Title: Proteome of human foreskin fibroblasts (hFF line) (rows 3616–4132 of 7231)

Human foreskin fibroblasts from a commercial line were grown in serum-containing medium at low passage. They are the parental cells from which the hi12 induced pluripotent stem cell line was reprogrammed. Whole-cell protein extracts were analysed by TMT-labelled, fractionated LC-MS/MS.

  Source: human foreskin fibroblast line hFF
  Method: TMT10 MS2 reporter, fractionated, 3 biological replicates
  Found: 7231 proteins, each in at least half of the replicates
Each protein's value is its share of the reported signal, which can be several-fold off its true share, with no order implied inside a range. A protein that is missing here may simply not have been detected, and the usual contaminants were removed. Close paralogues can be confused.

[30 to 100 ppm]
  AAMP, Angio-associated migratory cell protein
  AATF, Protein AATF
  ABCB6, ATP-binding cassette sub-family B member 6
  ABCC4, ATP-binding cassette sub-family C member 4
  ABHD14B, Putative protein-lysine deacylase ABHD14B
  ACSF3, Malonate--CoA ligase ACSF3, mitochondrial
  ACTR5, Actin-related protein 5
  AHR, Aryl hydrocarbon receptor
  AK6, Adenylate kinase isoenzyme 6
  ALDH1L1, Cytosolic 10-formyltetrahydrofolate dehydrogenase
  ALG1, Chitobiosyldiphosphodolichol beta-mannosyltransferase
  ALKBH5, RNA demethylase ALKBH5
  ANGPTL2, Angiopoietin-related protein 2
  ANP32E, Acidic leucine-rich nuclear phosphoprotein 32 family member E
  ARAF, Serine/threonine-protein kinase A-Raf
  ARB2A, Cotranscriptional regulator ARB2A
  ARHGAP5, Rho GTPase-activating protein 5
  ARID4B, AT-rich interactive domain-containing protein 4B
  ARL2, ADP-ribosylation factor-like protein 2
  ARL6IP4, ADP-ribosylation factor-like protein 6-interacting protein 4
  ARMC1, Armadillo repeat-containing protein 1
  ARPC1B, Actin-related protein 2/3 complex subunit 1B
  ASF1B, Histone chaperone ASF1B
  ATF1, Cyclic AMP-dependent transcription factor ATF-1
  ATG2B, Autophagy-related protein 2 homolog B
  ATG4B, Cysteine protease ATG4B
  ATG4C, Cysteine protease ATG4C
  ATP11B, Phospholipid-transporting ATPase IF
  ATP5MG, ATP synthase F(0) complex subunit g, mitochondrial
  ATP5MK, ATP synthase F(0) complex subunit k, mitochondrial
  ATP6V0A2, V-type proton ATPase 116 kDa subunit a 2
  ATP6V0C, V-type proton ATPase 16 kDa proteolipid subunit c
  AUP1, Lipid droplet-regulating VLDL assembly factor AUP1
  B2M, Beta-2-microglobulin
  B3GAT3, Galactosylgalactosylxylosylprotein 3-beta-glucuronosyltransferase 3
  BABAM2, BRISC and BRCA1-A complex member 2
  BACH1, Transcription regulator protein BACH1
  BCAR3, Breast cancer anti-estrogen resistance protein 3
  BCL10, B-cell lymphoma/leukemia 10
  BCL9L, B-cell CLL/lymphoma 9-like protein
  BCOR, BCL-6 corepressor
  BCS1L, Mitochondrial chaperone BCS1
  BDH2, Dehydrogenase/reductase SDR family member 6
  BICD1, Protein bicaudal D homolog 1
  BIN3, Bridging integrator 3
  BIRC2, Baculoviral IAP repeat-containing protein 2
  BLTP3A, Bridge-like lipid transfer protein family member 3A
  BORCS7, BLOC-1-related complex subunit 7
  BRAT1, Integrator complex assembly factor BRAT1
  BRD2, Bromodomain-containing protein 2
  BTBD2, BTB/POZ domain-containing protein 2
  C15orf40, UPF0235 protein C15orf40
  C1GALT1, Glycoprotein-N-acetylgalactosamine 3-beta-galactosyltransferase 1
  C2orf49, Ashwin
  C6orf89, Bombesin receptor-activated protein C6orf89
  CASKIN2, Caskin-2
  CASP3, Caspase-3
  CBL, E3 ubiquitin-protein ligase CBL
  CBX1, Chromobox protein homolog 1
  CBX2, Chromobox protein homolog 2
  CCDC137, Coiled-coil domain-containing protein 137
  CDC42EP4, Cdc42 effector protein 4
  CDCA3, Cell division cycle-associated protein 3
  CDK17, Cyclin-dependent kinase 17
  CDK9, Cyclin-dependent kinase 9
  CEP350, Centrosome-associated protein 350
  CFDP1, Craniofacial development protein 1
  CHLSN, Protein cholesin
  CLEC11A, C-type lectin domain family 11 member A
  CLSTN1, Calsyntenin-1
  CMBL, Carboxymethylenebutenolidase homolog
  COA3, Cytochrome c oxidase assembly factor 3 homolog, mitochondrial
  COA6, Cytochrome c oxidase assembly factor 6 homolog
  COL14A1, Collagen alpha-1(XIV) chain
  COL18A1, Collagen alpha-1(XVIII) chain
  COL4A2, Collagen alpha-2(IV) chain
  COMMD2, COMM domain-containing protein 2
  COMP, Cartilage oligomeric matrix protein
  COX7A2, Cytochrome c oxidase subunit 7A2, mitochondrial
  CPS1, Carbamoyl-phosphate synthase [ammonia], mitochondrial
  CPVL, Probable serine carboxypeptidase CPVL
  CRAT, Carnitine O-acetyltransferase
  CRELD1, Protein disulfide isomerase CRELD1
  CRIP1, Cysteine-rich protein 1
  CSNK1A1/CSNK1A1L, Casein kinase I isoform alpha
  CSNK2B, Casein kinase II subunit beta
  CST3, Cystatin-C
  CTCF, Transcriptional repressor CTCF
  CTPS2, CTP synthase 2
  CUSTOS, Protein CUSTOS
  CWC22, Pre-mRNA-splicing factor CWC22 homolog
  CYB5A, Cytochrome b5
  CYB5B, Cytochrome b5 type B
  CYB5R2, NADH-cytochrome b5 reductase 2
  CYBC1, Cytochrome b-245 chaperone 1
  CYBRD1, Plasma membrane ascorbate-dependent reductase CYBRD1
  DCBLD1, Discoidin, CUB and LCCL domain-containing protein 1
  DCBLD2, Discoidin, CUB and LCCL domain-containing protein 2
  DDB2, DNA damage-binding protein 2
  DDX19B, ATP-dependent RNA helicase DDX19B
  DDX39A, ATP-dependent RNA helicase DDX39A
  DDX51, ATP-dependent RNA helicase DDX51
  DECR2, Peroxisomal 2,4-dienoyl-CoA reductase [(3E)-enoyl-CoA-producing]
  DHRS1, Dehydrogenase/reductase SDR family member 1
  DHX33, ATP-dependent RNA helicase DHX33
  DIABLO, Diablo IAP-binding mitochondrial protein
  DLC1, Rho GTPase-activating protein 7
  DNAJC17, DnaJ homolog subfamily C member 17
  DNAJC19, Mitochondrial import inner membrane translocase subunit TIM14
  DNAJC21, DnaJ homolog subfamily C member 21
  DNM3, Dynamin-3
  DOP1B, Protein DOP1B
  DSEL, Dermatan-sulfate epimerase-like protein
  DTNA, Dystrobrevin alpha
  DTX3L, E3 ubiquitin-protein ligase DTX3L
  DUSP3, Dual specificity protein phosphatase 3
  EEF1A2, Elongation factor 1-alpha 2
  EHMT1, [histone H3]-lysine(9) N-methyltransferase
  EIF4A2, Eukaryotic initiation factor 4A-II
  EIF4E2, Eukaryotic translation initiation factor 4E type 2
  EIPR1, EARP and GARP complex-interacting protein 1
  ELMOD2, ELMO domain-containing protein 2
  ELOVL1, Very long chain fatty acid elongase 1
  ELP3, Elongator complex protein 3
  ELP4, Elongator complex protein 4
  ENOPH1, Enolase-phosphatase E1
  ENOSF1, Mitochondrial enolase superfamily member 1
  EP300, Histone acetyltransferase p300
  EPHB4, Ephrin type-B receptor 4
  EPN2, Epsin-2
  EXOG, Nuclease EXOG, mitochondrial
  EXOSC1, Exosome complex component CSL4
  EXOSC6, Exosome complex component MTR3
  EXOSC7, Exosome complex component RRP42
  EXT2, Exostosin-2
  FADS3, Fatty acid desaturase 3
  FAM118B, Protein FAM118B
  FAM234A, Protein FAM234A
  FAM8A1, Protein FAM8A1
  FAM98A, Protein FAM98A
  FBXO30, F-box only protein 30
  FDX1, Adrenodoxin, mitochondrial
  FLCN, Folliculin
  FPGS, Folylpolyglutamate synthase, mitochondrial
  GAA, Lysosomal alpha-glucosidase
  GALK2, N-acetylgalactosamine kinase
  GAN, Gigaxonin
  GFM2, Ribosome-releasing factor 2, mitochondrial
  GFRA1, GDNF family receptor alpha-1
  GINS4, DNA replication complex GINS protein SLD5
  GJA1, Gap junction alpha-1 protein
  GLIPR1, Glioma pathogenesis-related protein 1
  GLT8D1, Glycosyltransferase 8 domain-containing protein 1
  GNG2, Guanine nucleotide-binding protein G(I)/G(S)/G(O) subunit gamma-2
  GNL3L, Guanine nucleotide-binding protein-like 3-like protein
  GNPNAT1, Glucosamine 6-phosphate N-acetyltransferase
  GPAA1, GPI-anchor transamidase component GPAA1
  GRAMD1A, Protein Aster-A
  GTF2H2C/GTF2H2, General transcription factor IIH subunit 2-like protein
  GTF3C5, General transcription factor 3C polypeptide 5
  GULP1, PTB domain-containing engulfment adapter protein 1
  GYG1, Glycogenin-1
  H2AZ2/H2AZ1, Histone H2A.V
  H2BC11, Histone H2B type 1-J
  HAUS3, HAUS augmin-like complex subunit 3
  HAUS7, HAUS augmin-like complex subunit 7
  HDAC7, Histone deacetylase 7
  HDDC2, 5'-deoxynucleotidase HDDC2
  HEATR3, HEAT repeat-containing protein 3
  HEATR6, HEAT repeat-containing protein 6
  HEPH, Hephaestin
  HEXIM1, Protein HEXIM1
  HINT1, Adenosine 5'-monophosphoramidase HINT1
  HIRIP3, HIRA-interacting protein 3
  HLCS, Biotin--protein ligase
  HMBS, Porphobilinogen deaminase
  HMGA2, High mobility group protein HMGI-C
  HPS3, BLOC-2 complex member HPS3
  HPS6, BLOC-2 complex member HPS6
  HRH1, Histamine H1 receptor
  HSPA4L, Heat shock 70 kDa protein 4L
  HYPK, Huntingtin-interacting protein K
  IDH3B, Isocitrate dehydrogenase [NAD] subunit beta, mitochondrial
  IFT172, Intraflagellar transport protein 172 homolog
  IRAK4, Interleukin-1 receptor-associated kinase 4
  IRF3, Interferon regulatory factor 3
  ISG20L2, Interferon-stimulated 20 kDa exonuclease-like 2
  ISOC1, Isochorismatase domain-containing protein 1
  ISYNA1, Inositol-3-phosphate synthase 1
  ITPR2, Inositol 1,4,5-trisphosphate-gated calcium channel ITPR2
  JUNB, Transcription factor JunB
  KAT8, Histone acetyltransferase KAT8
  KCTD9, BTB/POZ domain-containing protein KCTD9
  KDM2A, Lysine-specific demethylase 2A
  KDM2B, Lysine-specific demethylase 2B
  KHDRBS3, KH domain-containing, RNA-binding, signal transduction-associated protein 3
  KIAA1143, Uncharacterized protein KIAA1143
  KIF20A, Kinesin-like protein KIF20A
  KIF21A, Kinesin-like protein KIF21A
  KIFC1, Kinesin-like protein KIFC1
  KMT2B, Histone-lysine N-methyltransferase 2B
  KMT2D, Histone-lysine N-methyltransferase 2D
  KNL1, Outer kinetochore KNL1 complex subunit KNL1
  KRI1, Protein KRI1 homolog
  KRIT1, Krev interaction trapped protein 1
  LAMA1, Laminin subunit alpha-1
  LAMTOR2, Ragulator complex protein LAMTOR2
  LANCL2, LanC-like protein 2
  LDAH, Lipid droplet-associated hydrolase
  LEO1, RNA polymerase-associated protein LEO1
  LIMS2, LIM and senescent cell antigen-like-containing domain protein 2
  LIPA, Lysosomal acid lipase/cholesteryl ester hydrolase
  LIX1L, LIX1-like protein
  LPIN1, Phosphatidate phosphatase LPIN1
  LRCH2, Leucine-rich repeat and calponin homology domain-containing protein 2
  LRRC57, Leucine-rich repeat-containing protein 57
  LRRC8A, Volume-regulated anion channel subunit LRRC8A
  LRRC8E, Volume-regulated anion channel subunit LRRC8E
  LSM1, U6 snRNA-associated Sm-like protein LSm1
  LSM6, U6 snRNA-associated Sm-like protein LSm6
  LSM8, U6 snRNA-associated Sm-like protein LSm8
  LYPLAL1, Lysophospholipase-like protein 1
  MACO1, Macoilin
  MACROD1, ADP-ribose glycohydrolase MACROD1
  MAEA, E3 ubiquitin-protein transferase MAEA
  MAP2K7, Dual specificity mitogen-activated protein kinase kinase 7
  MAPK12, Mitogen-activated protein kinase 12
  MAPK9, Mitogen-activated protein kinase 9
  MARF1, Meiosis regulator and mRNA stability factor 1
  MASTL, Serine/threonine-protein kinase greatwall
  MB21D2, Nucleotidyltransferase MB21D2
  MBD1, Methyl-CpG-binding domain protein 1
  MBLAC2, Acyl-coenzyme A thioesterase MBLAC2
  MCRIP1, Mapk-regulated corepressor-interacting protein 1
  MECP2, Methyl-CpG-binding protein 2
  METTL16, RNA N(6)-adenosine-methyltransferase METTL16
  METTL2A, tRNA N(3)-cytidine methyltransferase METTL2A
  MGARP, Protein MGARP
  MGMT, Methylated-DNA--protein-cysteine methyltransferase
  MICOS10, MICOS complex subunit MIC10
  MIEF1, Mitochondrial dynamics protein MIEF1
  MINDY3, Ubiquitin carboxyl-terminal hydrolase MINDY-3
  MINK1, Misshapen-like kinase 1
  MIS18A, Protein Mis18-alpha
  MNAT1, CDK-activating kinase assembly factor MAT1
  MOB3A, MOB kinase activator 3A
  MORF4L2, Mortality factor 4-like protein 2
  MOSPD2, Motile sperm domain-containing protein 2
  MPG, DNA-3-methyladenine glycosylase
  MRPL48, Large ribosomal subunit protein mL48
  MRPL49, Large ribosomal subunit protein mL49
  MRPL53, Large ribosomal subunit protein mL53
  MRPS18A, Large ribosomal subunit protein mL66
  MRPS2, Small ribosomal subunit protein uS2m
  MRPS21, Small ribosomal subunit protein bS21m
  MRPS23, Small ribosomal subunit protein mS23
  MRPS34, Small ribosomal subunit protein mS34
  MRPS6, Small ribosomal subunit protein bS6m
  MRRF, Ribosome-recycling factor, mitochondrial
  MTCH2, Mitochondrial carrier homolog 2
  MTX1, Metaxin-1
  MYCBP, c-Myc-binding protein
  MYPN, Myopalladin
  NAXE, NAD(P)H-hydrate epimerase
  NCAPD3, Condensin-2 complex subunit D3
  NCAPG2, Condensin-2 complex subunit G2
  NCBP2, Nuclear cap-binding protein subunit 2
  NCBP3, Nuclear cap-binding protein subunit 3
  NCOR1, Nuclear receptor corepressor 1
  NDRG3, Protein NDRG3
  NDUFA13, NADH dehydrogenase [ubiquinone] 1 alpha subcomplex subunit 13
  NDUFA5, NADH dehydrogenase [ubiquinone] 1 alpha subcomplex subunit 5
  NDUFA8, NADH dehydrogenase [ubiquinone] 1 alpha subcomplex subunit 8
  NDUFAF2, NADH dehydrogenase [ubiquinone] 1 alpha subcomplex assembly factor 2
  NDUFS8, NADH dehydrogenase [ubiquinone] iron-sulfur protein 8, mitochondrial
  NECAP1, Adaptin ear-binding coat-associated protein 1
  NEDD4, E3 ubiquitin-protein ligase NEDD4
  NEK1, Serine/threonine-protein kinase Nek1
  NELFCD, Negative elongation factor C/D
  NENF, Neudesin
  NHP2, H/ACA ribonucleoprotein complex subunit 2
  NHSL1, NHS-like protein 1
  NIP7, 60S ribosome subunit biogenesis protein NIP7 homolog
  NIPSNAP2, Protein NipSnap homolog 2
  NIT1, Deaminated glutathione amidase
  NKTR, NK-tumor recognition protein
  NOL7, U3 small nucleolar RNA-associated protein NOL7
  NOP53, Ribosome biogenesis protein NOP53
  NOTCH1, Neurogenic locus notch homolog protein 1
  NOTCH3, Neurogenic locus notch homolog protein 3
  NR2C2AP, Nuclear receptor 2C2-associated protein
  NRBF2, Nuclear receptor-binding factor 2
  NTPCR, Cancer-related nucleoside-triphosphatase
  NUB1, NEDD8 ultimate buster 1
  NUDT1, Oxidized purine nucleoside triphosphate hydrolase
  NUSAP1, Nucleolar and spindle-associated protein 1
  NVL, Nuclear valosin-containing protein-like
  OARD1, ADP-ribose glycohydrolase OARD1
  OGFOD1, Prolyl 3-hydroxylase OGFOD1
  ORC4, Origin recognition complex subunit 4
  OSBPL2, Oxysterol-binding protein-related protein 2
  P3H2, Prolyl 3-hydroxylase 2
  PANK2, Pantothenate kinase 2, mitochondrial
  PANK4, 4'-phosphopantetheine phosphatase
  PAPOLA, Poly(A) polymerase alpha
  PARG, Poly(ADP-ribose) glycohydrolase
  PARP2, Poly [ADP-ribose] polymerase 2
  PARVB, Beta-parvin
  PCDHGB6/PCDHGB7, Protocadherin gamma-B6
  PCNT, Pericentrin
  PDCL, Phosducin-like protein
  PDCL3, Phosducin-like protein 3
  PDE1C, Dual specificity calcium/calmodulin-dependent 3',5'-cyclic nucleotide phosphodiesterase 1C
  PDHX, Pyruvate dehydrogenase protein X component, mitochondrial
  PDZD8, PDZ domain-containing protein 8
  PEG10, Retrotransposon-derived protein PEG10
  PFDN4, Prefoldin subunit 4
  PGM2L1, Glucose 1,6-bisphosphate synthase
  PHAF1, Phagosome assembly factor 1
  PHAX, Phosphorylated adapter RNA export protein
  PIBF1, Progesterone-induced-blocking factor 1
  PIK3R2, Phosphatidylinositol 3-kinase regulatory subunit beta
  PLAUR, Urokinase plasminogen activator surface receptor
  PLEKHF1, Pleckstrin homology domain-containing family F member 1
  PLSCR3, Phospholipid scramblase 3
  PMS1, PMS1 protein homolog 1
  POFUT1, GDP-fucose protein O-fucosyltransferase 1
  POLA2, DNA polymerase alpha subunit B
  PPIL2, RING-type E3 ubiquitin-protein ligase PPIL2
  PPP2R1B, Serine/threonine-protein phosphatase 2A 65 kDa regulatory subunit A beta isoform
  PPP2R3A, Serine/threonine-protein phosphatase 2A regulatory subunit B'' subunit alpha
  PPP4R2, Serine/threonine-protein phosphatase 4 regulatory subunit 2
  PRAF2, PRA1 family protein 2
  PRAG1, Inactive tyrosine-protein kinase PRAG1
  PRKCD, Protein kinase C delta type
  PRKD2, Serine/threonine-protein kinase D2
  PRPSAP1, Phosphoribosyl pyrophosphate synthase-associated protein 1
  PTCD1, Pentatricopeptide repeat-containing protein 1, mitochondrial
  PTEN, Phosphatidylinositol 3,4,5-trisphosphate 3-phosphatase and dual-specificity protein phosphatase PTEN
  PTGES, Prostaglandin E synthase
  PTN, Pleiotrophin
  PTPN2, Tyrosine-protein phosphatase non-receptor type 2
  PUS7, Pseudouridylate synthase 7 homolog
  PXK, PX domain-containing protein kinase-like protein
  PYCARD, Apoptosis-associated speck-like protein containing a CARD
  PYCR3, Pyrroline-5-carboxylate reductase 3
  QDPR, Dihydropteridine reductase
  QRICH1, Transcriptional regulator QRICH1
  QSOX1, Sulfhydryl oxidase 1
  RABL6, Rab-like protein 6
  RAD18, E3 ubiquitin-protein ligase RAD18
  RANBP9, Ran-binding protein 9
  RAP2B, Ras-related protein Rap-2b
  RASSF8, Ras association domain-containing protein 8
  RBBP7, Histone-binding protein RBBP7
  RC3H1, Roquin-1
  RECQL5, ATP-dependent DNA helicase Q5
  RER1, Protein RER1
  RFC3, Replication factor C subunit 3
  RGPD8, RANBP2-like and GRIP domain-containing protein 8
  RINT1, RAD50-interacting protein 1
  RNASEH1, Ribonuclease H1
  RNASEH2B, Ribonuclease H2 subunit B
  RND3, Rho-related GTP-binding protein RhoE
  RNF25, E3 ubiquitin-protein ligase RNF25
  ROR2, Tyrosine-protein kinase transmembrane receptor ROR2
  RPA2, Replication protein A 32 kDa subunit
  RPF1, Ribosome production factor 1
  RPL27A, Large ribosomal subunit protein uL15
  RPL37, Large ribosomal subunit protein eL37
  RPL38, Large ribosomal subunit protein eL38
  RPS26/RPS26P11, Small ribosomal subunit protein eS26
  RPS29, Small ribosomal subunit protein uS14
  RRP8, Ribosomal RNA-processing protein 8
  RSBN1, Lysine-specific demethylase 9
  RSRC2, Arginine/serine-rich coiled-coil protein 2
  RUSF1, RUS family member 1
  SALL4, Sal-like protein 4
  SAMD4B, Protein Smaug homolog 2
  SARM1, NAD(+) hydrolase SARM1
  SCAMP2, Secretory carrier-associated membrane protein 2
  SCD, Stearoyl-CoA desaturase
  SCO2, Protein SCO2 homolog, mitochondrial
  SCRN3, Secernin-3
  SDCCAG8, Serologically defined colon cancer antigen 8
  SEC24B, Protein transport protein Sec24B
  SELENOH, Selenoprotein H
  SENP6, Sentrin-specific protease 6
  SGPP1, Sphingosine-1-phosphate phosphatase 1
  SH3BP5L, SH3 domain-binding protein 5-like
  SHOC2, Leucine-rich repeat protein SHOC-2
  SIN3B, Paired amphipathic helix protein Sin3b
  SIPA1L3, Signal-induced proliferation-associated 1-like protein 3
  SIRT1, NAD-dependent protein deacetylase sirtuin-1
  SIRT2, NAD-dependent protein deacetylase sirtuin-2
  SLC12A2, Solute carrier family 12 member 2
  SLC25A12, Electrogenic aspartate/glutamate antiporter SLC25A12, mitochondrial
  SLC2A1, Solute carrier family 2, facilitated glucose transporter member 1
  SLC30A1, Proton-coupled zinc antiporter SLC30A1
  SLC35A4, SLC35A4 upstream open reading frame protein
  SLIRP, SRA stem-loop-interacting RNA-binding protein, mitochondrial
  SMC5, Structural maintenance of chromosomes protein 5
  SMG9, Nonsense-mediated mRNA decay factor SMG9
  SNF8, Vacuolar-sorting protein SNF8
  SNRPC, U1 small nuclear ribonucleoprotein C
  SNRPF, Small nuclear ribonucleoprotein F
  SOAT1, Sterol O-acyltransferase 1
  SPAG7, Sperm-associated antigen 7
  SPG7, Mitochondrial inner membrane m-AAA protease component paraplegin
  SPTY2D1, Protein SPT2 homolog
  SQLE, Squalene monooxygenase
  SRCAP, Helicase SRCAP
  SRP19, Signal recognition particle 19 kDa protein
  SRR, Serine racemase
  SRRM1, Serine/arginine repetitive matrix protein 1
  SRSF11, Serine/arginine-rich splicing factor 11
  SSH3, Protein phosphatase Slingshot homolog 3
  STK25, Serine/threonine-protein kinase 25
  STK26, Serine/threonine-protein kinase 26
  STRN3, Striatin-3
  STX6, Syntaxin-6
  STXBP2, Syntaxin-binding protein 2
  STXBP4, Syntaxin-binding protein 4
  STXBP5, Syntaxin-binding protein 5
  SUMF1, Formylglycine-generating enzyme
  SURF4, Surfeit locus protein 4
  SYF2, Pre-mRNA-splicing factor SYF2
  TAB2, TGF-beta-activated kinase 1 and MAP3K7-binding protein 2
  TAF6, Transcription initiation factor TFIID subunit 6
  TANC2, Protein TANC2
  TAOK2, Serine/threonine-protein kinase TAO2
  TAPBP, Tapasin
  TARS2, Threonine--tRNA ligase, mitochondrial
  TCF12, Transcription factor 12
  TDP1, Tyrosyl-DNA phosphodiesterase 1
  TDRD3, Tudor domain-containing protein 3
  TEAD1/TEAD4/TEAD3, Transcriptional enhancer factor TEF-1
  TELO2, Telomere length regulation protein TEL2 homolog
  TFE3, Transcription factor E3
  TFIP11, Tuftelin-interacting protein 11
  TFPI2, Tissue factor pathway inhibitor 2
  TGFB1, Transforming growth factor beta-1 proprotein
  TGFBR1, TGF-beta receptor type-1
  TIA1, Cytotoxic granule associated RNA binding protein TIA1
  TIGAR, Fructose-2,6-bisphosphatase TIGAR
  TIMM10, Mitochondrial import inner membrane translocase subunit Tim10
  TIMM13, Mitochondrial import inner membrane translocase subunit Tim13
  TIMM9, Mitochondrial import inner membrane translocase subunit Tim9
  TLE1, Transducin-like enhancer protein 1
  TLK1, Serine/threonine-protein kinase tousled-like 1
  TMA16, Translation machinery-associated protein 16
  TMED1, Transmembrane emp24 domain-containing protein 1
  TMEM126A, Transmembrane protein 126A
  TMEM192, Transmembrane protein 192
  TMEM30A, Cell cycle control protein 50A
  TNFAIP8, Tumor necrosis factor alpha-induced protein 8
  TPP1, Tripeptidyl-peptidase 1
  TRIM24, Transcription intermediary factor 1-alpha
  TRIM4, E3 ubiquitin-protein ligase TRIM4
  TRIM59, Tripartite motif-containing protein 59
  TSC22D1, TSC22 domain family protein 1
  TSPAN6, Tetraspanin-6
  TSPAN9, Tetraspanin-9
  TSPYL1, Testis-specific Y-encoded-like protein 1
  TTC17, Tetratricopeptide repeat protein 17
  TTC28, Tetratricopeptide repeat protein 28
  TTYH3, Protein tweety homolog 3
  TUBB2B, Tubulin beta-2B chain
  TUT7, Terminal uridylyltransferase 7
  TVP23B/TVP23C, Golgi apparatus membrane protein TVP23 homolog B
  TYMS, Thymidylate synthase
  TYW5, tRNA wybutosine-synthesizing protein 5
  UBE2C, Ubiquitin-conjugating enzyme E2 C
  UBE2G2, Ubiquitin-conjugating enzyme E2 G2
  UBE2H, Ubiquitin-conjugating enzyme E2 H
  UBLCP1, Ubiquitin-like domain-containing CTD phosphatase 1
  UBQLN1, Ubiquilin-1
  UBQLN4, Ubiquilin-4
  UBR7, Putative E3 ubiquitin-protein ligase UBR7
  UCK2, Uridine-cytidine kinase 2
  UFC1, Ubiquitin-fold modifier-conjugating enzyme 1
  UFSP2, Ufm1-specific protease 2
  UIMC1, BRCA1-A complex subunit RAP80
  UNC5B, Netrin receptor UNC5B
  UQCRQ, Cytochrome b-c1 complex subunit 8
  URB1, Nucleolar pre-ribosomal-associated protein 1
  UTP11, Probable U3 small nucleolar RNA-associated protein 11
  UTP25, U3 small nucleolar RNA-associated protein 25 homolog
  VEZT, Vezatin
  VIRMA, Protein virilizer homolog
  VKORC1L1, vitamin-K-epoxide reductase (warfarin-sensitive)
  VPS25, Vacuolar protein-sorting-associated protein 25
  VPS41, Vacuolar protein sorting-associated protein 41 homolog
  VPS50, Syndetin
  WASL, Actin nucleation-promoting factor WASL
  WBP4, WW domain-binding protein 4
  WDFY3, WD repeat and FYVE domain-containing protein 3
  WDR37, WD repeat-containing protein 37
  WDR46, WD repeat-containing protein 46
  WDR5, WD repeat-containing protein 5
  WDR77, Methylosome protein WDR77
  WIPF2, WAS/WASL-interacting protein family member 2
  WRNIP1, ATPase WRNIP1
  YES1, Tyrosine-protein kinase Yes
  YIPF5, Protein YIPF5
  ZBTB38, Zinc finger and BTB domain-containing protein 38
  ZFP36L1, mRNA decay activator protein ZFP36L1
  ZFYVE1, Zinc finger FYVE domain-containing protein 1
  ZFYVE21, Zinc finger FYVE domain-containing protein 21
  ZNF217, Zinc finger protein 217
  ZNF318, Zinc finger protein 318
  ZNF512, Zinc finger protein 512
  ZNF532, Zinc finger protein 532
  ZNF609, Zinc finger protein 609
  ZNF687, Zinc finger protein 687
  ZNHIT6, Box C/D snoRNA protein 1
  ZSWIM8, Zinc finger SWIM domain-containing protein 8